Atp11b (Phospholipid-transporting ATPase), Mesocricetus auratus

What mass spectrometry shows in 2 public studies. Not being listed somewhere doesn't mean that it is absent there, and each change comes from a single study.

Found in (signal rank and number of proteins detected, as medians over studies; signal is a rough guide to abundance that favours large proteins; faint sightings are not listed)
inferior colliculus | rank 2000 of 5000 (1 study)
BHK-21 cells | rank 3100 of 7000 (1 study)

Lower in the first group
hamster BHK-21 fibroblast cells; 4 °C cold exposure vs 37 °C: 1.4-fold (n=4)